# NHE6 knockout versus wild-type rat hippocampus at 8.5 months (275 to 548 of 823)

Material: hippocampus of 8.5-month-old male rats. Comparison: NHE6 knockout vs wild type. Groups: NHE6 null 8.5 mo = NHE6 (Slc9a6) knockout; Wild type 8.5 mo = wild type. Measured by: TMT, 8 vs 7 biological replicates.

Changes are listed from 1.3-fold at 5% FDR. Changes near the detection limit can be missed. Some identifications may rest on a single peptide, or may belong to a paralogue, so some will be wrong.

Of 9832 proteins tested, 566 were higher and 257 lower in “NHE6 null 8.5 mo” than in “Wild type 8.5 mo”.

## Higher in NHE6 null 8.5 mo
gene name	accession	protein name	factor	replicates agreeing
Flna	C0JPT7		1.9-fold	8/8
Lcp1	Q5XI38	Lymphocyte cytosolic protein 1	1.9-fold	8/8
Lamp1	P14562	Lysosome-associated membrane glycoprotein 1	1.9-fold	8/8
Chdh	Q6UPE0	Choline dehydrogenase, mitochondrial	1.8-fold	8/8
Ifit2	Q4V8H9	Interferon-induced protein with tetratricopeptide repeats 2	1.8-fold	8/8
Cd38	Q64244	ADP-ribosyl cyclase/cyclic ADP-ribose hydrolase 1	1.8-fold	8/8
Vav1	M0R4H8	Proto-oncogene vav	1.8-fold	8/8
Fgr	Q6P6U0	Tyrosine-protein kinase Fgr	1.8-fold	8/8
Naprt	G3V709	Nicotinate phosphoribosyltransferase	1.8-fold	8/8
Mvp	A0A140TAE0	Major vault protein	1.8-fold	8/8
Pi16	D3ZGM7	Peptidase inhibitor 16	1.8-fold	8/8
Lyz1	P00697	Lysozyme C-1	1.8-fold	8/8
Psmb9	Q6MGA6	Proteasome subunit beta	1.8-fold	8/8
Sntb1	D3ZWC6	Beta-1-syntrophin	1.8-fold	8/8
Galnt6	D4A864	Polypeptide N-acetylgalactosaminyltransferase	1.8-fold	8/8
Ifi30	Q499T2	Gamma-interferon-inducible lysosomal thiol reductase	1.8-fold	8/8
Pde3b	Q63085	cGMP-inhibited 3',5'-cyclic phosphodiesterase 3B	1.8-fold	8/8
Hspb6	P97541	Heat shock protein beta-6	1.8-fold	8/8
Arhgdib	Q5M860		1.8-fold	8/8
Gsta3	P04904	Glutathione S-transferase alpha-3	1.8-fold	8/8
Uba7	A0A0G2K735	Ubiquitin-like modifier activating enzyme 7	1.8-fold	8/8
Cplx3	D4ABY0	Complexin 3	1.8-fold	8/8
Hspb8	Q9EPX0	Heat shock protein beta-8	1.8-fold	8/8
Entpd2	F1M7N2	Ectonucleoside triphosphate diphosphohydrolase 2	1.8-fold	8/8
Ctsc	P80067	Dipeptidyl peptidase 1	1.8-fold	8/8
Slc16a1	P53987	Monocarboxylate transporter 1	1.8-fold	8/8
C1qc	P31722	Complement C1q subcomponent subunit C	1.8-fold	8/8
Vamp5	Q9Z2J5	Vesicle-associated membrane protein 5	1.8-fold	8/8
Plin3	M0RA08		1.8-fold	8/8
Vwa5a	A0A0H2UH90	von Willebrand factor A domain containing 5A	1.8-fold	8/8
Aspg	O88202	60 kDa lysophospholipase	1.8-fold	8/8
Plp2	Q6P742	Proteolipid protein 2	1.8-fold	8/8
Marcks	P30009	Myristoylated alanine-rich C-kinase substrate	1.8-fold	8/8
Frmd6	F1LR29		1.7-fold	8/8
Tac1	P06767	Protachykinin-1	1.7-fold	8/8
Cd84	A0A0G2K3N2	CD84 molecule	1.7-fold	8/8
Hck	P50545	Tyrosine-protein kinase HCK	1.7-fold	8/8
Cdk6	F1MA87	cyclin-dependent kinase	1.7-fold	8/8
Fhod1	A0A0G2JZ38	Formin homology 2 domain containing 1	1.7-fold	8/8
Cyb5r2	Q6AY12	NADH-cytochrome b5 reductase 2	1.7-fold	8/8
Gpsm3	Q6MG88	G-protein-signaling modulator 3	1.7-fold	8/8
Usp53	D3ZYY9	ubiquitinyl hydrolase 1	1.7-fold	8/8
Tmem63a	A0A0G2JVY4	Transmembrane protein 63a	1.7-fold	8/8
Card9	Q9EPY0	Caspase recruitment domain-containing protein 9	1.7-fold	8/8
Vip	B0BNF3	Vip protein	1.7-fold	8/8
C1s	D4A1S0	complement subcomponent C1s	1.7-fold	8/8
Aqp4	A0A0G2K336	Aquaporin-4	1.7-fold	8/8
Adra2a	P22909	Alpha-2A adrenergic receptor	1.7-fold	8/8
Apoe	P02650	Apolipoprotein E	1.7-fold	8/8
Hk2	P27881	Hexokinase-2	1.7-fold	8/8
Fermt3	B2GVB9	FERM domain containing kindlin 3	1.7-fold	8/8
Cggbp1	D4ADB4	CGG triplet repeat binding protein 1	1.7-fold	8/8
Cmtm7	D4A768		1.7-fold	8/8
Parvg	D3ZWK2	Gamma-parvin	1.7-fold	8/8
Cd180	D3ZIP2	CD180 molecule	1.7-fold	8/8
Slc14a1	M0R8C6	Urea transporter	1.7-fold	8/8
Rida	P52759	2-iminobutanoate/2-iminopropanoate deaminase	1.7-fold	8/8
Tmem119	B2RYL3		1.7-fold	8/8
Igsf1	Q925N6	Immunoglobulin superfamily member 1	1.7-fold	8/8
Cst3	P14841	Cystatin-C	1.7-fold	8/8
Lamp2	P17046	Lysosome-associated membrane glycoprotein 2	1.7-fold	8/8
Trim25	D4A9N5	E3 ubiquitin/ISG15 ligase TRIM25	1.7-fold	8/8
Mmel1	P0C1T0	Membrane metallo-endopeptidase-like 1	1.7-fold	8/8
LOC100364769	Q6QI72	Uncharacterized protein	1.7-fold	8/8
Ly86	D3ZAS0	Lymphocyte antigen 86	1.7-fold	8/8
Irgm	Q6AYC2	Immunity-related GTPase family M protein	1.6-fold	8/8
Lcp2	Q920L0	Lymphocyte cytosolic protein 2	1.6-fold	8/8
Fxyd1	O08589	Phospholemman	1.6-fold	8/8
Mpeg1	Q9WV57	Macrophage-expressed gene 1 protein	1.6-fold	8/8
Ifgga2l1	Q5FVQ6	Interferon-gamma-inducible GTPase Ifgga3 protein	1.6-fold	8/8
Igsf21	M0RAS4	Immunoglobulin superfamily member 21	1.6-fold	8/8
Cacna1h	G3V9C6	Calcium voltage-gated channel subunit alpha1 H	1.6-fold	8/8
S100a16	B0BMX3		1.6-fold	8/8
Slc17a6	G3V851	Solute carrier family 17 member 6	1.6-fold	8/8
Otulinl	Q3B7D8	Inactive ubiquitin thioesterase OTULINL	1.6-fold	8/8
Stat1	F1M9D6	Signal transducer and activator of transcription	1.6-fold	8/8
Ctsd	Q6P6T6		1.6-fold	8/8
Grik1	A0A140TAF9	Glutamate receptor	1.6-fold	7/8
Hexb	Q6AXR4	Beta-hexosaminidase subunit beta	1.6-fold	8/8
Cntf	P20294	Ciliary neurotrophic factor	1.6-fold	8/8
Psme1	Q6P9V7	Proteasome activator complex subunit 1	1.6-fold	8/8
Adgre1	Q5Y4N8	Adhesion G protein-coupled receptor E2	1.6-fold	8/8
Npl	Q66H59	N-acetylneuraminate lyase	1.6-fold	8/8
Msn	A0A096MK30	Moesin	1.6-fold	8/8
P2rx4	P51577	P2X purinoceptor 4	1.6-fold	8/8
Rab38	Q63483	Ras-related protein Rab	1.6-fold	8/8
Parp14	F1LZ05	Poly [ADP-ribose] polymerase	1.6-fold	8/8
Mx2	P18589	Interferon-induced GTP-binding protein Mx2	1.6-fold	8/8
Pdlim2	Q6AYD6	PDZ and LIM domain protein 2	1.6-fold	8/8
Sst	P60042	Somatostatin	1.6-fold	8/8
Nt5c	D3ZWR1	5', 3'-nucleotidase, cytosolic	1.6-fold	8/8
Camk2d	P15791	Calcium/calmodulin-dependent protein kinase type II subunit delta	1.6-fold	8/8
Gabra3	P20236	Gamma-aminobutyric acid receptor subunit alpha-3	1.6-fold	8/8
Cndp1	Q66HG3	Beta-Ala-His dipeptidase	1.6-fold	8/8
Dhx58	D3ZD46	RNA helicase	1.6-fold	8/8
Lama3	D3ZN05	Laminin subunit alpha 3	1.6-fold	7/8
Mpzl1	Q6AYT8	Myelin protein zero-like protein 1	1.6-fold	7/8
Rcsd1	A0A0G2K7I4	RCSD domain containing 1	1.6-fold	8/8
Efnb2	B2B9A9		1.6-fold	8/8
Parp3	Q5U2U3		1.6-fold	8/8
C4b	Q6MG90	Complement C4B	1.6-fold	8/8
Vat1l	M0R3N4	Vesicle amine transport 1-like	1.6-fold	8/8
Tpd52l1	Q499Q2	Tumor protein D52-like 1	1.6-fold	8/8
Tinag	A0A0G2KAE5		1.6-fold	8/8
Cfh	G3V9R2	Complement factor H	1.6-fold	8/8
Bag3	Q5U2U8		1.6-fold	8/8
Hhip	D3ZGL3	Hedgehog-interacting protein	1.6-fold	8/8
Slc7a5	Q63016	Large neutral amino acids transporter small subunit 1	1.6-fold	8/8
Erbin	M0R9T2	Erbb2 interacting protein	1.6-fold	8/8
Fzd1	G3V833		1.6-fold	8/8
Tlr2	E9PTD9	Toll-like receptor 2	1.6-fold	8/8
Sparc	P16975	SPARC	1.6-fold	8/8
Trim21	D4ACF2	E3 ubiquitin-protein ligase TRIM21	1.6-fold	8/8
Fxyd6	Q91XV6	FXYD domain-containing ion transport regulator 6	1.6-fold	8/8
Bin2	Q68FR2	Bridging integrator 2	1.6-fold	8/8
Emilin1	D3Z9E1	Elastin microfibril interfacer 1	1.6-fold	8/8
Peli2	D3ZSK3	E3 ubiquitin-protein ligase pellino homolog	1.6-fold	8/8
Rig1	D4ADT5	RNA helicase	1.5-fold	8/8
Sgcd	F1LYS7	Sarcoglycan, delta	1.5-fold	8/8
Tap1	P97949	Antigen peptide transporter 1	1.5-fold	8/8
Cyth4	A0A0G2K0A0	Cytohesin 4	1.5-fold	8/8
Eva1c	D4A895	Eva-1 homolog C	1.5-fold	8/8
Stat3	P52631	Signal transducer and activator of transcription 3	1.5-fold	8/8
Zscan5b	M0RB12	Zinc finger and SCAN domain containing 5B	1.5-fold	8/8
Chadl	F1LVK3	Chondroadherin-like protein	1.5-fold	8/8
Stbd1	Q5FVN1	Starch-binding domain-containing protein 1	1.5-fold	8/8
Tradd	D3ZZC5	Tumor necrosis factor receptor type 1-associated DEATH domain protein	1.5-fold	8/8
Tnc	A0A0G2K1L0	Tenascin	1.5-fold	8/8
Gpr84	D4ACK0	G protein-coupled receptor 84	1.5-fold	8/8
Cabin1	G3V650	Calcineurin binding protein 1	1.5-fold	8/8
Hepacam	D3ZEI4	Hepatic and glial cell adhesion molecule	1.5-fold	8/8
Slc66a3	G3V6N5	Solute carrier family 66 member 3	1.5-fold	8/8
Csrp2	Q62908	Cysteine and glycine-rich protein 2	1.5-fold	8/8
Plcd3	D4A978	Phosphoinositide phospholipase C	1.5-fold	8/8
Plxnb3	D3ZLH5	Plexin-B3	1.5-fold	8/8
Psme2	Q63798	Proteasome activator complex subunit 2	1.5-fold	8/8
Ptbp1	D3ZB30	Polypyrimidine tract-binding protein 1	1.5-fold	8/8
Stom	Q5XI04	Stomatin	1.5-fold	8/8
Plekhd1	B1WBU8	Pleckstrin homology domain-containing family D member 1	1.5-fold	8/8
Oas1a	G3V9A4	2'-5' oligoadenylate synthase	1.5-fold	8/8
Fyb1	D3ZIE4	FYN-binding protein 1	1.5-fold	8/8
Nckap1l	D3Z8V4	NCK associated protein 1 like	1.5-fold	8/8
Cd34	B1PLB1	CD34 antigen isoform 2	1.5-fold	8/8
Parm1	F1LQ50	Prostate androgen-regulated mucin-like protein 1	1.5-fold	8/8
Limk2	P53670	LIM domain kinase 2	1.5-fold	8/8
Fam135a	D3ZVB3	Family with sequence similarity 135, member A	1.5-fold	8/8
Plcb2	O89040	1-phosphatidylinositol 4,5-bisphosphate phosphodiesterase beta-2	1.5-fold	8/8
Fhl3	D3ZPF0	Four and a half LIM domains 3	1.5-fold	8/8
Tmem163	A9CMA6	Transmembrane protein 163	1.5-fold	8/8
Lhfpl2	D4A0X7	LHFPL tetraspan subfamily member 2 protein	1.5-fold	8/8
Dap	Q9QX67	Death-associated protein 1	1.5-fold	8/8
Calb2	P47728	Calretinin	1.5-fold	7/8
Lipa	Q64194	Lysosomal acid lipase/cholesteryl ester hydrolase	1.5-fold	8/8
Parp9	A1A5Q1	Parp9 protein	1.5-fold	8/8

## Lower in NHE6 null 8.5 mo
gene name	accession	protein name	factor	replicates agreeing
Tgfa	P01134	Protransforming growth factor alpha	1.4-fold	8/8
Jph3	D3ZWH2	Junctophilin	1.4-fold	8/8
Prr18	D3ZDS0		1.4-fold	8/8
Slc6a9	P28572	Sodium- and chloride-dependent glycine transporter 1	1.4-fold	8/8
Clstn2	F1LMG0		1.4-fold	8/8
Slc9a7	D3ZCI2	Sodium/hydrogen exchanger	1.4-fold	8/8
Kank4	D4A6X3	KN motif and ankyrin repeat domains 4	1.4-fold	8/8
Mrs2	Q9ET09	Magnesium transporter MRS2 homolog, mitochondrial	1.4-fold	8/8
Shisa6	D4A4M0	Shisa family member 6	1.4-fold	8/8
Arhgef25	Q6P720	Rho guanine nucleotide exchange factor 25	1.4-fold	8/8
Fam163a	D3ZIK4	Family with sequence similarity 163, member A	1.4-fold	8/8
Napa	P54921	Alpha-soluble NSF attachment protein	1.4-fold	8/8
Zfp236	F1LXC0	Zinc finger protein 236	1.4-fold	7/8
Lrrc10b	D3ZED9	Leucine rich repeat containing 10B	1.4-fold	8/8
Gria1	P19490	Glutamate receptor 1	1.4-fold	8/8
Mpped2	B1WBP0	Metallophosphoesterase MPPED2	1.4-fold	8/8
Tubb6	Q4QQV0		1.4-fold	8/8
Epha4	D3ZZK3	receptor protein-tyrosine kinase	1.4-fold	8/8
Trpc6	Q99N78	Transient receptor potential Ca2+ channel 6A	1.4-fold	8/8
Slc8a2	A0A0G2JZK7	Solute carrier family 8 member A2	1.4-fold	8/8
Orai2	B2ZDP9	Calcium release-activated calcium modulator 2 protein	1.4-fold	8/8
Dclk2	Q5MPA9	Serine/threonine-protein kinase DCLK2	1.4-fold	8/8
Psd	G3V8J5	Pleckstrin and Sec7 domain containing	1.4-fold	8/8
Bcan	G3V8G4	Brevican core protein	1.4-fold	8/8
Prkca	P05696	Protein kinase C alpha type	1.4-fold	8/8
Pllp	P47987	Plasmolipin	1.4-fold	8/8
Ptk2b	P70600	Protein-tyrosine kinase 2-beta	1.4-fold	8/8
Emsy	D4AC97	EMSY transcriptional repressor, BRCA2 interacting	1.4-fold	7/8
Rgs14	O08773	Regulator of G-protein signaling 14	1.4-fold	8/8
Grm1	P23385	Metabotropic glutamate receptor 1	1.4-fold	8/8
Rrp15	Q5M947	RRP15-like protein	1.4-fold	8/8
Camkk1	F1LQD2	calcium/calmodulin-dependent protein kinase	1.4-fold	8/8
Ppp3ca	P63329	Protein phosphatase 3 catalytic subunit alpha	1.4-fold	8/8
Mgll	Q8R431	Monoglyceride lipase	1.4-fold	8/8
Olr1687	M0RDG4		1.4-fold	7/8
Kctd4	D3ZXL9	Potassium channel tetramerization domain containing 4	1.4-fold	8/8
Tsga10	Q9Z220	Testis-specific gene 10 protein	1.4-fold	8/8
Dlgap2	F1LSL6	DLG associated protein 2	1.4-fold	8/8
Slc66a2	Q5M880	Solute carrier family 66 member 2	1.4-fold	8/8
Grin2a	G3V9C5	Glutamate receptor	1.4-fold	7/8
Itpka	P17105	Inositol-trisphosphate 3-kinase A	1.4-fold	8/8
Cadm2	A0A0A0MY16		1.4-fold	8/8
Plcl1	Q62688	Inactive phospholipase C-like protein 1	1.4-fold	8/8
Epha7	P54759	Ephrin type-A receptor 7	1.4-fold	8/8
LOC102556347	M0R3X6		1.4-fold	8/8
Dusp9	Q2YDV1	Dual specificity protein phosphatase	1.4-fold	8/8
Ppm1e	Q80Z30	Protein phosphatase 1E	1.4-fold	8/8
Dpys	Q63150	Dihydropyrimidinase	1.4-fold	8/8
Smpd1	Q5XIA6	Sphingomyelin phosphodiesterase	1.4-fold	8/8
Ncdn	O35095	Neurochondrin	1.4-fold	8/8
Gpc1	Q6P7Q2	Glypican-1	1.4-fold	8/8
Adora1	P25099	Adenosine receptor A1	1.4-fold	8/8
Acap2	A0A0G2K4T3	Arf-GAP with coiled-coil, ANK repeat and PH domain-containing protein	1.4-fold	8/8
Camkk2	O88831	Calcium/calmodulin-dependent protein kinase kinase 2	1.4-fold	8/8
Rasgrf2	Q99JE4	Ras-specific guanine nucleotide-releasing factor 2	1.4-fold	8/8
Jph1	D3ZQ55	Junctophilin	1.4-fold	8/8
Gpr161	F1M5Q2	G-protein coupled receptor 161	1.3-fold	8/8
Cst6	Q8VHC1		1.3-fold	8/8
Tafa5	M0R7X9	Chemokine-like protein TAFA-5	1.3-fold	8/8
Dgkh	D3ZSZ6	Diacylglycerol kinase	1.3-fold	8/8
Arhgef3	A0A0G2JYL3		1.3-fold	8/8
Cntn2	G3V758	Contactin-2	1.3-fold	8/8
Actbl2	D3ZRN3	Actin, beta-like 2	1.3-fold	7/8
Fbxo28	B2RZ28	F-box protein 28	1.3-fold	8/8
Clmp	Q8K1G0	CXADR-like membrane protein	1.3-fold	8/8
Ppp3r1	A0A0H2UHV6		1.3-fold	8/8
Lingo3	D3ZW19	Leucine rich repeat and Ig domain containing 3	1.3-fold	8/8
Ajap1	M0R546	Adherens junctions associated protein 1	1.3-fold	8/8
Gabra5	P19969	Gamma-aminobutyric acid receptor subunit alpha-5	1.3-fold	8/8
Kcnj6	P48550	G protein-activated inward rectifier potassium channel 2	1.3-fold	8/8
Ptprb	A0A0G2K2W0	protein-tyrosine-phosphatase	1.3-fold	8/8
Arhgap39	F1LR18	Rho GTPase-activating protein 39	1.3-fold	8/8
Cpq	Q6IRK9	Carboxypeptidase Q	1.3-fold	8/8
Abcb9	Q9QYJ4	ABC-type oligopeptide transporter ABCB9	1.3-fold	8/8
Cracdl	D3ZBU7	CRACD like	1.3-fold	8/8
Nrgn	Q04940	Neurogranin	1.3-fold	8/8
Gvin1	A0A0G2JTA4	GTPase, very large interferon inducible 1	1.3-fold	7/8
Agap2	Q8CGU4	Arf-GAP with GTPase, ANK repeat and PH domain-containing protein 2	1.3-fold	8/8
Enpp1	Q924C3	Ectonucleotide pyrophosphatase/phosphodiesterase family member 1	1.3-fold	8/8
Sptbn4	A0A0G2K677	Spectrin, beta, non-erythrocytic 4	1.3-fold	8/8
Ifi47	F1MAC0		1.3-fold	7/8
Stim2	D4A5X1	Stromal interaction molecule 2	1.3-fold	8/8
Max	P52164	Protein max	1.3-fold	8/8
Dpf3	D3Z9E7	Double PHD fingers 3	1.3-fold	8/8
Atp2b1	P11505	Plasma membrane calcium-transporting ATPase 1	1.3-fold	8/8
Insyn1	B0BN13	Inhibitory synaptic factor 1	1.3-fold	7/8
Klhl15	D3ZA50	Kelch-like protein 15	1.3-fold	8/8
Cd9	P40241	CD9 antigen	1.3-fold	8/8
Itpr1	P29994	Inositol 1,4,5-trisphosphate-gated calcium channel ITPR1	1.3-fold	8/8
Cacnb2	Q8VGC3	Voltage-dependent L-type calcium channel subunit beta-2	1.3-fold	8/8
Lynx1	D4A6F2	Ly-6/neurotoxin-like protein 1	1.3-fold	8/8
Gstt3	D3Z8I7		1.3-fold	8/8
Semg1	Q6P6X2	Semenogelin 1	1.3-fold	8/8
Kalrn	P97924	Kalirin	1.3-fold	8/8
Cnksr2	Q9Z1T4	Connector enhancer of kinase suppressor of ras 2	1.3-fold	8/8
Map7d2	D4A4L4	MAP7 domain-containing protein 2	1.3-fold	8/8
Usp54	A0A0G2JTN3	ubiquitinyl hydrolase 1	1.3-fold	8/8
Neurod2	Q63689	Neurogenic differentiation factor 2	1.3-fold	8/8
Kera	D3ZVD7	Keratocan	1.3-fold	8/8
Kcnq3	O88944	Potassium voltage-gated channel subfamily KQT member 3	1.3-fold	8/8
Ppt2	O70489	Lysosomal thioesterase PPT2	1.3-fold	8/8
Clgn	D3ZFS2	Calmegin	1.3-fold	8/8
Rimbp2	D4A2L1	RIMS binding protein 2	1.3-fold	8/8
Slc24a2	O54701	Sodium/potassium/calcium exchanger 2	1.3-fold	8/8
Sptbn2	F1MA36	Spectrin beta chain	1.3-fold	8/8
Elfn2	D3ZH36	Extracellular leucine-rich repeat and fibronectin type III domain containing 2	1.3-fold	8/8
Hapln4	D3Z9H2	Hyaluronan and proteoglycan link protein 4	1.3-fold	8/8
Shf	F1M4K0	Src homology 2 domain containing F	1.3-fold	8/8
Robo1	F1LQI2	Roundabout guidance receptor 1	1.3-fold	8/8
Map3k5	D3ZZH6	mitogen-activated protein kinase kinase kinase	1.3-fold	8/8
Wasl	O08816	Actin nucleation-promoting factor WASL	1.3-fold	8/8
Ephb2	A0A0G2JY48	receptor protein-tyrosine kinase	1.3-fold	8/8
Cryab	P23928	Alpha-crystallin B chain	1.3-fold	7/8
Them6	Q5XIE1	Protein THEM6	1.3-fold	8/8
Kcnd2	Q63881	A-type voltage-gated potassium channel KCND2	1.3-fold	8/8
Begain	O88881	Brain-enriched guanylate kinase-associated protein	1.3-fold	8/8
Otud7b	D3ZH40		1.3-fold	8/8
Mdm1	A0A0G2KB24	Nuclear protein MDM1	1.3-fold	8/8
Actr3b	F1LY09	Actin related protein 3B	1.3-fold	8/8
Hdac11	B2GUW3	Histone deacetylase 11	1.3-fold	8/8